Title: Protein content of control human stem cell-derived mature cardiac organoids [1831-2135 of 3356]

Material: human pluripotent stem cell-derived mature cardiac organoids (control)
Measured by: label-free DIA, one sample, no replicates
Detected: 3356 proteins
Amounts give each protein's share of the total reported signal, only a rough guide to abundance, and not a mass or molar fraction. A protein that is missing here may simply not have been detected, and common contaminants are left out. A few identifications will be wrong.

1831. DNA (cytosine-5)-methyltransferase 3A (DNMT3A) [Q9Y6K1]: 47 ppm
1832. 2',3'-cyclic-nucleotide 3'-phosphodiesterase (CNP) [P09543]: 47 ppm
1833. Large ribosomal subunit protein mL55 (MRPL55) [Q7Z7F7]: 47 ppm
1834. Gamma-glutamyl hydrolase (GGH) [Q92820]: 47 ppm
1835. 2-iminobutanoate/2-iminopropanoate deaminase (RIDA) [P52758]: 47 ppm
1836. Tensin-1 (TNS1) [Q9HBL0]: 47 ppm
1837. Arginine and glutamate-rich protein 1 (ARGLU1) [Q9NWB6]: 47 ppm
1838. Mitochondrial dicarboxylate carrier (SLC25A10) [Q9UBX3]: 47 ppm
1839. GTP-binding protein RAD (RRAD) [P55042]: 47 ppm
1840. Eukaryotic translation initiation factor 3 subunit J (EIF3J) [O75822]: 47 ppm
1841. Rab3 GTPase-activating protein non-catalytic subunit (RAB3GAP2) [Q9H2M9]: 47 ppm
1842. Small ribosomal subunit protein uS15m (MRPS15) [P82914]: 47 ppm
1843. CDK5 regulatory subunit-associated protein 3 (CDK5RAP3) [Q96JB5]: 47 ppm
1844. Phosphofurin acidic cluster sorting protein 1 (PACS1) [Q6VY07]: 47 ppm
1845. Coatomer subunit epsilon (COPE) [O14579]: 47 ppm
1846. Peflin (PEF1) [Q9UBV8]: 47 ppm
1847. Armadillo repeat-containing X-linked protein 3 (ARMCX3) [Q9UH62]: 47 ppm
1848. Rab GDP dissociation inhibitor alpha (GDI1) [P31150]: 47 ppm
1849. ER membrane protein complex subunit 8 (EMC8) [O43402]: 47 ppm
1850. Dolichol-phosphate mannosyltransferase subunit 3 (DPM3) [Q9P2X0]: 47 ppm
1851. Protein phosphatase 1G (PPM1G) [O15355]: 46 ppm
1852. Nucleolar transcription factor 1 (UBTF) [P17480]: 46 ppm
1853. Thioredoxin-related transmembrane protein 1 (TMX1) [Q9H3N1]: 46 ppm
1854. Low-density lipoprotein receptor (LDLR) [P01130]: 46 ppm
1855. Vigilin (HDLBP) [Q00341]: 46 ppm
1856. Polypyrimidine tract-binding protein 2 (PTBP2) [Q9UKA9]: 46 ppm
1857. Activating signal cointegrator 1 complex subunit 3 (ASCC3) [Q8N3C0]: 46 ppm
1858. SUMO-conjugating enzyme UBC9 (UBE2I) [P63279]: 46 ppm
1859. Starch-binding domain-containing protein 1 (STBD1) [O95210]: 46 ppm
1860. Eukaryotic translation initiation factor 6 (EIF6) [P56537]: 46 ppm
1861. Large ribosomal subunit protein bL21m (MRPL21) [Q7Z2W9]: 46 ppm
1862. Ribosome-releasing factor 2, mitochondrial (GFM2) [Q969S9]: 46 ppm
1863. NEDD8-conjugating enzyme Ubc12 (UBE2M) [P61081]: 46 ppm
1864. Zyxin (ZYX) [Q15942]: 46 ppm
1865. Cell surface hyaluronidase CEMIP2 (CEMIP2) [Q9UHN6]: 46 ppm
1866. Evolutionarily conserved signaling intermediate in Toll pathway, mitochondrial (ECSIT) [Q9BQ95]: 46 ppm
1867. Treacle protein (TCOF1) [Q13428]: 46 ppm
1868. Far upstream element-binding protein 3 (FUBP3) [Q96I24]: 46 ppm
1869. Heme oxygenase 2 (HMOX2) [P30519]: 46 ppm
1870. Large ribosomal subunit protein mL40 (MRPL40) [Q9NQ50]: 46 ppm
1871. Colorectal mutant cancer protein (MCC) [P23508]: 45 ppm
1872. Aflatoxin B1 aldehyde reductase member 2 (AKR7A2) [O43488]: 45 ppm
1873. Acetyl-CoA acetyltransferase, cytosolic (ACAT2) [Q9BWD1]: 45 ppm
1874. Alanine--tRNA ligase, mitochondrial (AARS2) [Q5JTZ9]: 45 ppm
1875. La-related protein 7 (LARP7) [Q4G0J3]: 45 ppm
1876. Aspartyl aminopeptidase (DNPEP) [Q9ULA0]: 45 ppm
1877. GPI-anchor transamidase (PIGK) [Q92643]: 45 ppm
1878. Ribosome maturation protein SBDS (SBDS) [Q9Y3A5]: 45 ppm
1879. Thioredoxin-related transmembrane protein 2 (TMX2) [Q9Y320]: 45 ppm
1880. Double-stranded RNA-binding protein Staufen homolog 1 (STAU1) [O95793]: 45 ppm
1881. Amine oxidase [flavin-containing] B (MAOB) [P27338]: 45 ppm
1882. Mitochondrial import inner membrane translocase subunit Tim17-B (TIMM17B) [O60830]: 45 ppm
1883. 5'-nucleotidase domain-containing protein 2 (NT5DC2) [Q9H857]: 45 ppm
1884. Cancer-related nucleoside-triphosphatase (NTPCR) [Q9BSD7]: 45 ppm
1885. Stromal interaction molecule 1 (STIM1) [Q13586]: 45 ppm
1886. Transcription elongation factor SPT6 (SUPT6H) [Q7KZ85]: 45 ppm
1887. Mitochondrial 10-formyltetrahydrofolate dehydrogenase (ALDH1L2) [Q3SY69]: 45 ppm
1888. Delta(24)-sterol reductase (DHCR24) [Q15392]: 45 ppm
1889. B-cell receptor-associated protein 29 (BCAP29) [Q9UHQ4]: 45 ppm
1890. Integrin alpha-5 (ITGA5) [P08648]: 45 ppm
1891. Glycerophosphodiester phosphodiesterase 1 (GDE1) [Q9NZC3]: 45 ppm
1892. Double-strand-break repair protein rad21 homolog (RAD21) [O60216]: 45 ppm
1893. Actin-like protein 6A (ACTL6A) [O96019]: 44 ppm
1894. mRNA export factor RAE1 (RAE1) [P78406]: 44 ppm
1895. Fragile X messenger ribonucleoprotein 1 (FMR1) [Q06787]: 44 ppm
1896. Ataxin-10 (ATXN10) [Q9UBB4]: 44 ppm
1897. SPARC (SPARC) [P09486]: 44 ppm
1898. Pro-thyrotropin-releasing hormone (TRH) [P20396]: 44 ppm
1899. Mitogen-activated protein kinase 3 (MAPK3) [P27361]: 44 ppm
1900. Transmembrane protein 245 (TMEM245) [Q9H330]: 44 ppm
1901. ATP-binding cassette sub-family D member 1 (ABCD1) [P33897]: 44 ppm
1902. Hsp90 co-chaperone Cdc37 (CDC37) [Q16543]: 44 ppm
1903. Glucosamine 6-phosphate N-acetyltransferase (GNPNAT1) [Q96EK6]: 44 ppm
1904. Mimecan (OGN) [P20774]: 44 ppm
1905. Ras-related protein Rab-31 (RAB31) [Q13636]: 44 ppm
1906. Clathrin light chain A (CLTA) [P09496]: 44 ppm
1907. Ras-related protein Ral-B (RALB) [P11234]: 44 ppm
1908. Guanine nucleotide-binding protein G(i) subunit alpha-1 (GNAI1) [P63096]: 44 ppm
1909. Sorting nexin-2 (SNX2) [O60749]: 44 ppm
1910. E3 ubiquitin-protein ligase TRIM63 (TRIM63) [Q969Q1]: 44 ppm
1911. Phospholipid hydroperoxide glutathione peroxidase GPX4 (GPX4) [P36969]: 44 ppm
1912. ATP-dependent clpX-like chaperone, mitochondrial (CLPX) [O76031]: 44 ppm
1913. Epiplakin (EPPK1) [P58107]: 44 ppm
1914. UBX domain-containing protein 1 (UBXN1) [Q04323]: 44 ppm
1915. Large proline-rich protein BAG6 (BAG6) [P46379]: 43 ppm
1916. Pterin-4-alpha-carbinolamine dehydratase (PCBD1) [P61457]: 43 ppm
1917. Nurim (NRM) [Q8IXM6]: 43 ppm
1918. Ubiquinone biosynthesis monooxygenase COQ6, mitochondrial (COQ6) [Q9Y2Z9]: 43 ppm
1919. Prefoldin subunit 4 (PFDN4) [Q9NQP4]: 43 ppm
1920. ATP-dependent DNA helicase Q1 (RECQL) [P46063]: 43 ppm
1921. Homeobox protein Nkx-2.5 (NKX2-5) [P52952]: 43 ppm
1922. Disintegrin and metalloproteinase domain-containing protein 10 (ADAM10) [O14672]: 43 ppm
1923. Sorting nexin-6 (SNX6) [Q9UNH7]: 43 ppm
1924. Growth factor receptor-bound protein 2 (GRB2) [P62993]: 43 ppm
1925. Syndecan-4 (SDC4) [P31431]: 43 ppm
1926. Multifunctional methyltransferase subunit TRM112-like protein (TRMT112) [Q9UI30]: 43 ppm
1927. Proliferating cell nuclear antigen (PCNA) [P12004]: 43 ppm
1928. Metastasis-associated protein MTA1 (MTA1) [Q13330]: 43 ppm
1929. ATP-binding cassette sub-family F member 1 (ABCF1) [Q8NE71]: 43 ppm
1930. Haloacid dehalogenase-like hydrolase domain-containing protein 3 (HDHD3) [Q9BSH5]: 43 ppm
1931. Protein kinase C alpha type (PRKCA) [P17252]: 43 ppm
1932. Extracellular superoxide dismutase [Cu-Zn] (SOD3) [P08294]: 43 ppm
1933. WD40 repeat-containing protein SMU1 (SMU1) [Q2TAY7]: 43 ppm
1934. Dual specificity protein phosphatase 3 (DUSP3) [P51452]: 43 ppm
1935. Epidermal growth factor receptor substrate 15-like 1 (EPS15L1) [Q9UBC2]: 43 ppm
1936. Retinol dehydrogenase 13 (RDH13) [Q8NBN7]: 43 ppm
1937. Double-stranded RNA-specific adenosine deaminase (ADAR) [P55265]: 43 ppm
1938. Calcyclin-binding protein (CACYBP) [Q9HB71]: 43 ppm
1939. Pogo transposable element with ZNF domain (POGZ) [Q7Z3K3]: 43 ppm
1940. Nesprin-1 (SYNE1) [Q8NF91]: 43 ppm
1941. VIP36-like protein (LMAN2L) [Q9H0V9]: 43 ppm
1942. Procollagen galactosyltransferase 1 (COLGALT1) [Q8NBJ5]: 42 ppm
1943. Tubulin gamma-1 chain (TUBG1) [P23258]: 42 ppm
1944. COP9 signalosome complex subunit 6 (COPS6) [Q7L5N1]: 42 ppm
1945. 182 kDa tankyrase-1-binding protein (TNKS1BP1) [Q9C0C2]: 42 ppm
1946. Choline-phosphate cytidylyltransferase A (PCYT1A) [P49585]: 42 ppm
1947. Leucine-rich repeat-containing protein 10 (LRRC10) [Q5BKY1]: 42 ppm
1948. Focadhesin (FOCAD) [Q5VW36]: 42 ppm
1949. Small glutamine-rich tetratricopeptide repeat-containing protein alpha (SGTA) [O43765]: 42 ppm
1950. Sigma non-opioid intracellular receptor 1 (SIGMAR1) [Q99720]: 42 ppm
1951. Constitutive coactivator of PPAR-gamma-like protein 1 (FAM120A) [Q9NZB2]: 42 ppm
1952. Acyl-coenzyme A thioesterase 11 (ACOT11) [Q8WXI4]: 42 ppm
1953. Choline transporter-like protein 2 (SLC44A2) [Q8IWA5]: 42 ppm
1954. ATPase WRNIP1 (WRNIP1) [Q96S55]: 42 ppm
1955. Nuclear receptor subfamily 2 group F member 6 (NR2F6) [P10588]: 42 ppm
1956. CCR4-NOT transcription complex subunit 1 (CNOT1) [A5YKK6]: 41 ppm
1957. Beta-hexosaminidase subunit alpha (HEXA) [P06865]: 41 ppm
1958. E3 ubiquitin-protein ligase HUWE1 (HUWE1) [Q7Z6Z7]: 41 ppm
1959. Guanine nucleotide-exchange factor SEC12 (PREB) [Q9HCU5]: 41 ppm
1960. Neutral amino acid transporter A (SLC1A4) [P43007]: 41 ppm
1961. Translation initiation factor eIF2B subunit gamma (EIF2B3) [Q9NR50]: 41 ppm
1962. Eukaryotic translation elongation factor 1 epsilon-1 (EEF1E1) [O43324]: 41 ppm
1963. Carbamoyl-phosphate synthase [ammonia], mitochondrial (CPS1) [P31327]: 41 ppm
1964. Ubiquitin recognition factor in ER-associated degradation protein 1 (UFD1) [Q92890]: 41 ppm
1965. NADH-ubiquinone oxidoreductase chain 1 (MT-ND1) [P03886]: 40 ppm
1966. Coronin-1C (CORO1C) [Q9ULV4]: 40 ppm
1967. WD repeat-containing protein 18 (WDR18) [Q9BV38]: 40 ppm
1968. WD repeat-containing protein 37 (WDR37) [Q9Y2I8]: 40 ppm
1969. Pyridoxal-dependent decarboxylase domain-containing protein 1 (PDXDC1) [Q6P996]: 40 ppm
1970. Receptor tyrosine-protein kinase erbB-2 (ERBB2) [P04626]: 40 ppm
1971. Protein FAM3C (FAM3C) [Q92520]: 40 ppm
1972. Mitochondrial glutamate carrier 1 (SLC25A22) [Q9H936]: 40 ppm
1973. Polyribonucleotide nucleotidyltransferase 1, mitochondrial (PNPT1) [Q8TCS8]: 40 ppm
1974. Derlin-1 (DERL1) [Q9BUN8]: 40 ppm
1975. Pre-mRNA 3'-end-processing factor FIP1 (FIP1L1) [Q6UN15]: 40 ppm
1976. CYFIP-related Rac1 interactor B (CYRIB) [Q9NUQ9]: 40 ppm
1977. Prefoldin subunit 1 (PFDN1) [O60925]: 40 ppm
1978. 2-oxoisovalerate dehydrogenase subunit beta, mitochondrial (BCKDHB) [P21953]: 40 ppm
1979. FXYD domain-containing ion transport regulator 6 (FXYD6) [Q9H0Q3]: 40 ppm
1980. Phosphatidate cytidylyltransferase, mitochondrial (TAMM41) [Q96BW9]: 40 ppm
1981. Regulation of nuclear pre-mRNA domain-containing protein 1B (RPRD1B) [Q9NQG5]: 40 ppm
1982. Ribosomal biogenesis protein LAS1L (LAS1L) [Q9Y4W2]: 40 ppm
1983. Endothelial differentiation-related factor 1 (EDF1) [O60869]: 40 ppm
1984. Glutamine--fructose-6-phosphate aminotransferase [isomerizing] 1 (GFPT1) [Q06210]: 40 ppm
1985. Ankycorbin (RAI14) [Q9P0K7]: 40 ppm
1986. Large ribosomal subunit protein uL3m (MRPL3) [P09001]: 40 ppm
1987. Tyrosine--tRNA ligase, mitochondrial (YARS2) [Q9Y2Z4]: 40 ppm
1988. Cytochrome c oxidase assembly factor 7 (COA7) [Q96BR5]: 40 ppm
1989. E3 UFM1-protein ligase 1 (UFL1) [O94874]: 40 ppm
1990. TRIO and F-actin-binding protein (TRIOBP) [Q9H2D6]: 40 ppm
1991. Malonate--CoA ligase ACSF3, mitochondrial (ACSF3) [Q4G176]: 40 ppm
1992. RNA-binding protein 20 (RBM20) [Q5T481]: 40 ppm
1993. Eukaryotic translation initiation factor 3 subunit G (EIF3G) [O75821]: 40 ppm
1994. Hexokinase HKDC1 (HKDC1) [Q2TB90]: 40 ppm
1995. Mitogen-activated protein kinase 14 (MAPK14) [Q16539]: 39 ppm
1996. Sorting nexin-1 (SNX1) [Q13596]: 39 ppm
1997. Neuron navigator 1 (NAV1) [Q8NEY1]: 39 ppm
1998. Protein FAM136A (FAM136A) [Q96C01]: 39 ppm
1999. Sulfite oxidase, mitochondrial (SUOX) [P51687]: 39 ppm
2000. ATP synthase subunit s, mitochondrial (DMAC2L) [Q99766]: 39 ppm
2001. Acyl-CoA dehydrogenase family member 10 (ACAD10) [Q6JQN1]: 39 ppm
2002. Serine/threonine-protein phosphatase 2A 55 kDa regulatory subunit B alpha isoform (PPP2R2A) [P63151]: 39 ppm
2003. Epimerase family protein SDR39U1 (SDR39U1) [Q9NRG7]: 39 ppm
2004. Tudor-interacting repair regulator protein (NUDT16L1) [Q9BRJ7]: 39 ppm
2005. Calponin-2 (CNN2) [Q99439]: 39 ppm
2006. Double-strand break repair protein MRE11 (MRE11) [P49959]: 39 ppm
2007. Mevalonate kinase (MVK) [Q03426]: 39 ppm
2008. 26S proteasome non-ATPase regulatory subunit 5 (PSMD5) [Q16401]: 39 ppm
2009. Lysine-specific histone demethylase 1A (KDM1A) [O60341]: 39 ppm
2010. Exocyst complex component 4 (EXOC4) [Q96A65]: 39 ppm
2011. Polypeptide N-acetylgalactosaminyltransferase 1 (GALNT1) [Q10472]: 39 ppm
2012. Cytosolic acyl coenzyme A thioester hydrolase (ACOT7) [O00154]: 39 ppm
2013. YTH domain-containing family protein 3 (YTHDF3) [Q7Z739]: 39 ppm
2014. BOS complex subunit NCLN (NCLN) [Q969V3]: 39 ppm
2015. CD109 antigen (CD109) [Q6YHK3]: 39 ppm
2016. Pleckstrin homology domain-containing family A member 6 (PLEKHA6) [Q9Y2H5]: 39 ppm
2017. Endoplasmic reticulum transmembrane helix translocase (ATP13A1) [Q9HD20]: 39 ppm
2018. Caveolae-associated protein 4 (CAVIN4) [Q5BKX8]: 39 ppm
2019. Bcl-2 homologous antagonist/killer (BAK1) [Q16611]: 39 ppm
2020. Nuclear pore glycoprotein p62 (NUP62) [P37198]: 39 ppm
2021. Myelin expression factor 2 (MYEF2) [Q9P2K5]: 39 ppm
2022. Deoxyuridine 5'-triphosphate nucleotidohydrolase, mitochondrial (DUT) [P33316]: 39 ppm
2023. Lysosomal Pro-X carboxypeptidase (PRCP) [P42785]: 38 ppm
2024. 14 kDa phosphohistidine phosphatase (PHPT1) [Q9NRX4]: 38 ppm
2025. DNA-directed RNA polymerase II subunit RPB2 (POLR2B) [P30876]: 38 ppm
2026. DBIRD complex subunit ZNF326 (ZNF326) [Q5BKZ1]: 38 ppm
2027. Ras-related protein Rap-2b (RAP2B) [P61225]: 38 ppm
2028. Ribosomal protein uL24-like (RPL26L1) [Q9UNX3]: 38 ppm
2029. Adenylosuccinate lyase (ADSL) [P30566]: 38 ppm
2030. LRP chaperone MESD (MESD) [Q14696]: 38 ppm
2031. La-related protein 1 (LARP1) [Q6PKG0]: 38 ppm
2032. A-kinase anchor protein 8-like (AKAP8L) [Q9ULX6]: 38 ppm
2033. Cell division cycle 5-like protein (CDC5L) [Q99459]: 38 ppm
2034. RNA cytosine C(5)-methyltransferase NSUN2 (NSUN2) [Q08J23]: 38 ppm
2035. FAST kinase domain-containing protein 1, mitochondrial (FASTKD1) [Q53R41]: 38 ppm
2036. Reticulon-2 (RTN2) [O75298]: 38 ppm
2037. Cytoplasmic aconitate hydratase (ACO1) [P21399]: 38 ppm
2038. Tyrosine-protein phosphatase non-receptor type 1 (PTPN1) [P18031]: 38 ppm
2039. Glycine amidinotransferase, mitochondrial (GATM) [P50440]: 38 ppm
2040. Eukaryotic peptide chain release factor GTP-binding subunit ERF3A (GSPT1) [P15170]: 38 ppm
2041. Stomatin (STOM) [P27105]: 38 ppm
2042. RNA-binding protein 3 (RBM3) [P98179]: 38 ppm
2043. Filamin-binding LIM protein 1 (FBLIM1) [Q8WUP2]: 38 ppm
2044. N-acetyl-D-glucosamine kinase (NAGK) [Q9UJ70]: 37 ppm
2045. Glucosamine-6-phosphate deaminase 1 (GNPDA1) [P46926]: 37 ppm
2046. Importin subunit alpha-5 (KPNA1) [P52294]: 37 ppm
2047. [Pyruvate dehydrogenase (acetyl-transferring)] kinase isozyme 3, mitochondrial (PDK3) [Q15120]: 37 ppm
2048. Protein FAM98A (FAM98A) [Q8NCA5]: 37 ppm
2049. Zinc finger protein 638 (ZNF638) [Q14966]: 37 ppm
2050. Aldehyde dehydrogenase family 16 member A1 (ALDH16A1) [Q8IZ83]: 37 ppm
2051. Paralemmin-1 (PALM) [O75781]: 37 ppm
2052. Enoyl-[acyl-carrier-protein] reductase, mitochondrial (MECR) [Q9BV79]: 37 ppm
2053. Cytoplasmic FMR1-interacting protein 1 (CYFIP1) [Q7L576]: 37 ppm
2054. Pre-mRNA-processing factor 40 homolog A (PRPF40A) [O75400]: 37 ppm
2055. DDRGK domain-containing protein 1 (DDRGK1) [Q96HY6]: 37 ppm
2056. ATP-dependent RNA helicase DDX19A (DDX19A) [Q9NUU7]: 37 ppm
2057. Secretory carrier-associated membrane protein 2 (SCAMP2) [O15127]: 37 ppm
2058. Heparan sulfate 2-O-sulfotransferase 1 (HS2ST1) [Q7LGA3]: 37 ppm
2059. Poly(A) RNA polymerase, mitochondrial (MTPAP) [Q9NVV4]: 37 ppm
2060. Nucleoredoxin (NXN) [Q6DKJ4]: 37 ppm
2061. Signal recognition particle subunit SRP54 (SRP54) [P61011]: 37 ppm
2062. Large ribosomal subunit protein bL28m (MRPL28) [Q13084]: 37 ppm
2063. Adenylyl cyclase-associated protein 1 (CAP1) [Q01518]: 37 ppm
2064. FHF complex subunit HOOK interacting protein 2A (FHIP2A) [Q5W0V3]: 37 ppm
2065. Apoptosis regulator BAX (BAX) [Q07812]: 37 ppm
2066. Nephronectin (NPNT) [Q6UXI9]: 37 ppm
2067. Alpha-protein kinase 3 (ALPK3) [Q96L96]: 37 ppm
2068. Prenylcysteine oxidase 1-like (PCYOX1L) [Q8NBM8]: 37 ppm
2069. Replication factor C subunit 2 (RFC2) [P35250]: 37 ppm
2070. WD repeat-containing protein 5 (WDR5) [P61964]: 37 ppm
2071. Pituitary tumor-transforming gene 1 protein-interacting protein (PTTG1IP) [P53801]: 37 ppm
2072. Ran-binding protein 3 (RANBP3) [Q9H6Z4]: 37 ppm
2073. Protein kinase C and casein kinase substrate in neurons protein 3 (PACSIN3) [Q9UKS6]: 37 ppm
2074. Monocarboxylate transporter 4 (SLC16A3) [O15427]: 36 ppm
2075. SUN domain-containing protein 1 (SUN1) [O94901]: 36 ppm
2076. EPM2A-interacting protein 1 (EPM2AIP1) [Q7L775]: 36 ppm
2077. Proteasome adapter and scaffold protein ECM29 (ECPAS) [Q5VYK3]: 36 ppm
2078. 2-methoxy-6-polyprenyl-1,4-benzoquinol methylase, mitochondrial (COQ5) [Q5HYK3]: 36 ppm
2079. m-AAA protease-interacting protein 1, mitochondrial (MAIP1) [Q8WWC4]: 36 ppm
2080. N-alpha-acetyltransferase 50 (NAA50) [Q9GZZ1]: 36 ppm
2081. Protein PAXX (PAXX) [Q9BUH6]: 36 ppm
2082. Polymerase delta-interacting protein 2 (POLDIP2) [Q9Y2S7]: 36 ppm
2083. Histone acetyltransferase type B catalytic subunit (HAT1) [O14929]: 36 ppm
2084. GTPase-activating protein and VPS9 domain-containing protein 1 (GAPVD1) [Q14C86]: 36 ppm
2085. Cleavage and polyadenylation specificity factor subunit 7 (CPSF7) [Q8N684]: 36 ppm
2086. Beta-mannosidase (MANBA) [O00462]: 36 ppm
2087. Splicing factor 45 (RBM17) [Q96I25]: 36 ppm
2088. Heat shock 70 kDa protein 4L (HSPA4L) [O95757]: 36 ppm
2089. RRP12-like protein (RRP12) [Q5JTH9]: 36 ppm
2090. Inactive tyrosine-protein kinase transmembrane receptor ROR1 (ROR1) [Q01973]: 36 ppm
2091. tRNA (guanine(26)-N(2))-dimethyltransferase (TRMT1) [Q9NXH9]: 36 ppm
2092. ADP-ribosylation factor-like protein 1 (ARL1) [P40616]: 36 ppm
2093. Vitamin K epoxide reductase complex subunit 1-like protein 1 (VKORC1L1) [Q8N0U8]: 36 ppm
2094. Mitochondrial intermediate peptidase (MIPEP) [Q99797]: 36 ppm
2095. Cytosolic Fe-S cluster assembly factor NUBP1 (NUBP1) [P53384]: 36 ppm
2096. Delta(14)-sterol reductase TM7SF2 (TM7SF2) [O76062]: 35 ppm
2097. Cyclin-dependent kinase 9 (CDK9) [P50750]: 35 ppm
2098. Patatin-like phospholipase domain-containing protein 4 (PNPLA4) [P41247]: 35 ppm
2099. N-alpha-acetyltransferase 25, NatB auxiliary subunit (NAA25) [Q14CX7]: 35 ppm
2100. GPI-anchor transamidase component PIGT (PIGT) [Q969N2]: 35 ppm
2101. Ubiquitin carboxyl-terminal hydrolase 7 (USP7) [Q93009]: 35 ppm
2102. F-box only protein 2 (FBXO2) [Q9UK22]: 35 ppm
2103. U2 snRNP-associated SURP motif-containing protein (U2SURP) [O15042]: 35 ppm
2104. Tyrosine-protein kinase BAZ1B (BAZ1B) [Q9UIG0]: 35 ppm
2105. Translation factor GUF1, mitochondrial (GUF1) [Q8N442]: 35 ppm
2106. Phosphoglycerate mutase 2 (PGAM2) [P15259]: 35 ppm
2107. Serine protease 23 (PRSS23) [O95084]: 35 ppm
2108. Pyrroline-5-carboxylate reductase 2 (PYCR2) [Q96C36]: 35 ppm
2109. Lysozyme C (LYZ) [P61626]: 35 ppm
2110. Drebrin-like protein (DBNL) [Q9UJU6]: 35 ppm
2111. Sarcalumenin (SRL) [Q86TD4]: 35 ppm
2112. Cholinesterase (BCHE) [P06276]: 35 ppm
2113. Dystrobrevin alpha (DTNA) [Q9Y4J8]: 35 ppm
2114. Bifunctional polynucleotide phosphatase/kinase (PNKP) [Q96T60]: 35 ppm
2115. Lysophospholipase-like protein 1 (LYPLAL1) [Q5VWZ2]: 35 ppm
2116. N-alpha-acetyltransferase 15, NatA auxiliary subunit (NAA15) [Q9BXJ9]: 35 ppm
2117. Protocadherin-7 (PCDH7) [O60245]: 35 ppm
2118. Sideroflexin-4 (SFXN4) [Q6P4A7]: 35 ppm
2119. Vacuolar protein sorting-associated protein 26A (VPS26A) [O75436]: 35 ppm
2120. V-type proton ATPase catalytic subunit A (ATP6V1A) [P38606]: 35 ppm
2121. Carnitine O-palmitoyltransferase 1, liver isoform (CPT1A) [P50416]: 35 ppm
2122. Nuclear pore complex protein Nup155 (NUP155) [O75694]: 35 ppm
2123. Protein O-mannosyl-transferase TMTC3 (TMTC3) [Q6ZXV5]: 35 ppm
2124. Thioredoxin domain-containing protein 17 (TXNDC17) [Q9BRA2]: 35 ppm
2125. Citramalyl-CoA lyase, mitochondrial (CLYBL) [Q8N0X4]: 34 ppm
2126. Thioredoxin domain-containing protein 12 (TXNDC12) [O95881]: 34 ppm
2127. DnaJ homolog subfamily C member 10 (DNAJC10) [Q8IXB1]: 34 ppm
2128. UDP-N-acetylglucosamine--peptide N-acetylglucosaminyltransferase 110 kDa subunit (OGT) [O15294]: 34 ppm
2129. V-type proton ATPase 116 kDa subunit a 1 (ATP6V0A1) [Q93050]: 34 ppm
2130. Actin-related protein 10 (ACTR10) [Q9NZ32]: 34 ppm
2131. 17S U2 SnRNP complex component HTATSF1 (HTATSF1) [O43719]: 34 ppm
2132. Coiled-coil domain-containing protein 124 (CCDC124) [Q96CT7]: 34 ppm
2133. DNA-directed RNA polymerase II subunit RPB3 (POLR2C) [P19387]: 34 ppm
2134. Lipopolysaccharide-responsive and beige-like anchor protein (LRBA) [P50851]: 34 ppm
2135. AP2-associated protein kinase 1 (AAK1) [Q2M2I8]: 34 ppm